TG 18:0_40:5

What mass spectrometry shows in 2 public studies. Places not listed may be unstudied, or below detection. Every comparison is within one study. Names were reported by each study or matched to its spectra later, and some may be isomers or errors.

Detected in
liver (Mus musculus): 1 study
liver tumor (Mus musculus): 1 study

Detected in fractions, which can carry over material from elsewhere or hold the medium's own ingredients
SH-SY5Y cells, endolysosomes (Homo sapiens): 1 study

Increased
liver of adult male C57BL/6N mice | high fat diet vs control diet, both PBS injected | 16-fold (n=4)
hepatocellular carcinoma tumor tissue of adult male C57BL/6N mice vs liver of adult male C57BL/6N mice | tumor vs adjacent liver, high fat diet with diethylnitrosamine | 3.8-fold (n=4)